**Glucose 6-phosphate (entries 1 to 237 of 475)**

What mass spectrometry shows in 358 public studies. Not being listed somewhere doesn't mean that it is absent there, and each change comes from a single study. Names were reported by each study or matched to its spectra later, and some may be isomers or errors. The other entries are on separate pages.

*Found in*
* liver (Mus musculus)	29 studies
* blood serum (Mus musculus)	18 studies
* blood plasma (Mus musculus)	12 studies
* heart (Mus musculus)	11 studies
* cultured cells (Escherichia coli)	8 studies
* blood plasma (Homo sapiens)	8 studies
* kidney (Mus musculus)	8 studies
* K562 cells (Homo sapiens)	7 studies
* lung (Mus musculus)	6 studies
* liver (Homo sapiens)	5 studies
* brain (Mus musculus)	5 studies
* gastrocnemius muscle (Mus musculus)	5 studies
* cerebrospinal fluid (Mus musculus)	5 studies
* liver (Rattus norvegicus)	5 studies
* cultured cells (Saccharomyces cerevisiae)	5 studies
* cultured cells (Synechococcus elongatus)	5 studies
* urine (Homo sapiens)	4 studies
* MDA-MB-231 cells (Homo sapiens)	4 studies
* feces (Homo sapiens)	4 studies
* red blood cells (Homo sapiens)	4 studies
* skeletal muscle (Mus musculus)	4 studies
* skeletal muscle (Bos taurus)	3 studies
* saliva (Homo sapiens)	3 studies
* left ventricle (Homo sapiens)	3 studies
* A549 cells (Homo sapiens)	3 studies
* leaf (Lactuca sativa)	3 studies
* bone marrow-derived macrophages (Mus musculus)	3 studies
* feces (Mus musculus)	3 studies
* peritoneal macrophages (Mus musculus)	3 studies
* shoot (Arabidopsis thaliana)	2 studies
* leaf (Arabidopsis thaliana)	2 studies
* MDA-MB-468 cells (Homo sapiens)	2 studies
* PC-3 cells (Homo sapiens)	2 studies
* MCF-7 cells (Homo sapiens)	2 studies
* platelets (Homo sapiens)	2 studies
* brain organoids (Homo sapiens)	2 studies
* A375 cells (Homo sapiens)	2 studies
* right ventricle (Homo sapiens)	2 studies
* HEK293 cells (Homo sapiens)	2 studies
* HEK293T cells (Homo sapiens)	2 studies
* RAW264.7 cells (Mus musculus)	2 studies
* quadriceps muscle (Mus musculus)	2 studies
* CD8+ T cells (Mus musculus)	2 studies
* urine (Mus musculus)	2 studies
* brown adipose tissue (Mus musculus)	2 studies
* cecal contents (Mus musculus)	2 studies
* retina (Mus musculus)	2 studies
* hippocampus (Mus musculus)	2 studies
* cortex (Mus musculus)	2 studies
* 3T3-L1 cells (Mus musculus)	2 studies
* frontal cortex (Mus musculus)	2 studies
* spleen (Mus musculus)	2 studies
* infected red blood cells (Plasmodium falciparum with Homo sapiens)	2 studies
* hippocampus (Rattus norvegicus)	2 studies
* heart (Rattus norvegicus)	2 studies
* right ventricle (Rattus norvegicus)	2 studies
* sea ice (microbial community)	2 studies
* cultured cells (Acinetobacter johnsonii)	1 study
* cultured cells (Acinetobacter radioresistens)	1 study
* eggs (Aedes albopictus)	1 study
* edible part (Allium cepa)	1 study
* seedling (Arabidopsis thaliana)	1 study
* seedling shoots (Arabidopsis thaliana)	1 study
* inflorescence (Arabidopsis thaliana)	1 study
* root (Arabidopsis thaliana)	1 study
* cultured cells (Auxenochlorella protothecoides)	1 study
* merozoites (Babesia divergens)	1 study
* edible part (Beta vulgaris)	1 study
* blood plasma (Bos taurus)	1 study
* uterine fluid (Bos taurus)	1 study
* hypocotyl explant (Brassica napus)	1 study
* leaf (Brassica nigra)	1 study
* cultured cells (Breviolum minutum)	1 study
* whole animal (Caenorhabditis elegans)	1 study
* L1 larva (Caenorhabditis elegans)	1 study
* cultured cells (Candida albicans)	1 study
* biceps femoris muscle (Canis lupus familiaris)	1 study
* long digital extensor muscle (Canis lupus familiaris)	1 study
* blood plasma (Capra hircus)	1 study
* milk (Capra hircus)	1 study
* edible part (Capsicum annuum)	1 study
* whole larvae (Centroptilum triangulifer)	1 study
* cultured cells (Cryptococcus neoformans)	1 study
* larva (Danio rerio)	1 study
* liver (Danio rerio)	1 study
* edible part (Daucus carota)	1 study
* whole body (Drosophila melanogaster)	1 study
* head (Drosophila melanogaster)	1 study
* biofilm (Escherichia coli)	1 study
* edible part (Fragaria x ananassa)	1 study
* fruit (Fragaria x ananassa)	1 study
* cultured cells (Fusobacterium nucleatum)	1 study
* cultured cells (Haemophilus influenzae)	1 study
* latex (Hevea brasiliensis)	1 study
* pancreas (Homo sapiens)	1 study
* glioblastoma stem cells (Homo sapiens)	1 study
* keratinocytes (Homo sapiens)	1 study
* melanoma cells (Homo sapiens)	1 study
* fibroblasts (Homo sapiens)	1 study
* pluripotent stem cells (Homo sapiens)	1 study
* induced neurons (Homo sapiens)	1 study
* prostate (Homo sapiens)	1 study
* lung fibroblasts (Homo sapiens)	1 study
* skeletal muscle (Homo sapiens)	1 study
* HepG2 cells (Homo sapiens)	1 study
* cord blood plasma (Homo sapiens)	1 study
* 8988T cells (Homo sapiens)	1 study
* HT-1080 cells (Homo sapiens)	1 study
* xenograft tumor (Homo sapiens with Mus musculus)	1 study
* HaCaT cells (Homo sapiens)	1 study
* HK-2 cells (Homo sapiens)	1 study
* 786-O cells (Homo sapiens)	1 study
* 786-M1A cells (Homo sapiens)	1 study
* 786-M2A cells (Homo sapiens)	1 study
* HOG cells (Homo sapiens)	1 study
* monocyte-derived macrophages (Homo sapiens)	1 study
* monocyte-derived macrophages (Homo sapiens with Leishmania donovani)	1 study
* MOLM-13 cells (Homo sapiens)	1 study
* midbrain organoids (Homo sapiens)	1 study
* neutrophils (Homo sapiens)	1 study
* hPSC-derived Schwann cells (Homo sapiens)	1 study
* fallopian tube epithelial cells (Homo sapiens)	1 study
* ovarian cancer cells (Homo sapiens)	1 study
* blood serum (Homo sapiens)	1 study
* UOK262 cells (Homo sapiens)	1 study
* A549 cells (Homo sapiens with Rickettsia parkeri)	1 study
* cerebellum (Homo sapiens)	1 study
* inferior temporal gyrus (Homo sapiens)	1 study
* prostate tumor xenograft (Homo sapiens with Mus musculus)	1 study
* SGBS cells (Homo sapiens)	1 study
* SGBS adipocytes (Homo sapiens)	1 study
* peripheral blood mononuclear cells (Homo sapiens)	1 study
* tumor-associated myeloid cells (Homo sapiens)	1 study
* colorectal cancer cells (Homo sapiens)	1 study
* rectal tumor (Homo sapiens)	1 study
* KURAMOCHI cells (Homo sapiens)	1 study
* feces (Homo sapiens with Campylobacter)	1 study
* primary tumor (Homo sapiens)	1 study
* metastatic tumor (Homo sapiens)	1 study
* JHOC-5 cells (Homo sapiens)	1 study
* skin-derived cells (Homo sapiens)	1 study
* U2OS cells (Homo sapiens)	1 study
* CAL-120 cells (Homo sapiens)	1 study
* HCC1806 cells (Homo sapiens)	1 study
* Hs 578T cells (Homo sapiens)	1 study
* SUM159PT cells (Homo sapiens)	1 study
* BT-474 cells (Homo sapiens)	1 study
* pulmonary artery smooth muscle cells (Homo sapiens)	1 study
* lymphoblastoid cells (Homo sapiens)	1 study
* lung tumor (Homo sapiens)	1 study
* MIA PaCa-2 cells (Homo sapiens)	1 study
* iPSC-derived microglia (Homo sapiens)	1 study
* red blood cells (Homo sapiens with Plasmodium falciparum)	1 study
* CAR-T cells (Homo sapiens)	1 study
* blood (Homo sapiens)	1 study
* SEM cells (Homo sapiens)	1 study
* cerebrospinal fluid (Homo sapiens)	1 study
* CAL-51 cells (Homo sapiens)	1 study
* A375-VR cells (Homo sapiens)	1 study
* natural killer cells (Homo sapiens)	1 study
* IMR-90 cells (Homo sapiens)	1 study
* H1299 cells (Homo sapiens)	1 study
* A-498 cells (Homo sapiens)	1 study
* UMRC-2 cells (Homo sapiens)	1 study
* UMRC-6 cells (Homo sapiens)	1 study
* right atrium (Homo sapiens)	1 study
* lymphoblastoid cell lines (Homo sapiens)	1 study
* iPSC-derived forebrain neurons (Homo sapiens)	1 study
* iPSC-derived forebrain excitatory neurons (Homo sapiens)	1 study
* NALM-6 cells (Homo sapiens)	1 study
* SEM cells from CNS (Homo sapiens)	1 study
* glioma stem cells (Homo sapiens)	1 study
* shoot (Hordeum vulgare)	1 study
* edible part (Lactuca sativa)	1 study
* seed (Lens culinaris)	1 study
* edible part (Malus domestica)	1 study
* fruit (Malus domestica)	1 study
* pupa (Megachile rotundata)	1 study
* brain (Mesocricetus auratus)	1 study
* cecal contents (Mesocricetus auratus)	1 study
* juvenile (Metacarcinus magister)	1 study
* cultured cells (Mortierella alpina)	1 study
* bone marrow (Mus musculus)	1 study
* hindbrain (Mus musculus)	1 study
* feces (Mus musculus with Bacteroides acidifaciens)	1 study
* feces (Mus musculus with Clostridia)	1 study
* NIH-3T3 cells (Mus musculus)	1 study
* glioblastoma neurospheres (Mus musculus)	1 study
* placenta (Mus musculus)	1 study
* RAW264.7 cells (Mus musculus with murine norovirus 1)	1 study
* blood serum (Mus musculus with Pseudomonas aeruginosa)	1 study
* tumor interstitial fluid (Mus musculus)	1 study
* kidney cortex (Mus musculus)	1 study
* cecal contents (Mus musculus with Clostridium sporogenes)	1 study
* feces (Mus musculus with Clostridium sporogenes)	1 study
* intestinal organoids (Mus musculus)	1 study
* podocytes (Mus musculus)	1 study
* macrophages (Mus musculus)	1 study
* macrophages (Mus musculus with Homo sapiens)	1 study
* peritoneal macrophages (Mus musculus with Homo sapiens)	1 study
* hematopoietic stem and progenitor cells (Mus musculus)	1 study
* tumor-infiltrating neutrophils (Mus musculus)	1 study
* cecum (Mus musculus with microbial community)	1 study
* Fh1fl/fl cells (Mus musculus)	1 study
* Fh1-/- cells (Mus musculus)	1 study
* kidney epithelial cells (Mus musculus)	1 study
* heart ventricle (Mus musculus)	1 study
* subcutaneous adipose tissue (Mus musculus)	1 study
* cerebral cortex (Mus musculus)	1 study
* lung airways (Mus musculus)	1 study
* blood CD8+ T cells (Mus musculus)	1 study
* spleen and lymph node CD8+ T cells (Mus musculus)	1 study
* dorsal vagal complex (Mus musculus)	1 study
* choroid plexus (Mus musculus)	1 study
* peripheral blood mononuclear cells (Mus musculus)	1 study
* spleen macrophages (Mus musculus)	1 study
* liver macrophages (Mus musculus)	1 study
* dorsal root ganglion (Mus musculus)	1 study
* fetal brain (Mus musculus)	1 study
* fetal heart (Mus musculus)	1 study
* HY19636 cells (Mus musculus)	1 study
* MEL cells (Mus musculus)	1 study
* erythroid progenitor cells (Mus musculus)	1 study
* cecum (Mus musculus)	1 study
* embryonic liver (Mus musculus)	1 study
* colon mucosa (Mus musculus)	1 study
* extraocular muscle (Mus musculus)	1 study
* peritoneal macrophages (Mus musculus with Salmonella enterica)	1 study
* white adipose tissue (Mus musculus)	1 study
* feces (Mus musculus with Limosilactobacillus reuteri)	1 study
* lung tumor-derived cell lines (Mus musculus)	1 study
* MPNST cell lines (Mus musculus)	1 study
* natural killer cells (Mus musculus)	1 study
* astrocytes (Mus musculus)	1 study
* bone marrow-derived macrophages (Mus musculus with Mycobacterium tuberculosis)	1 study
* small cell lung cancer cells (Mus musculus)	1 study
* colon (Mus musculus)	1 study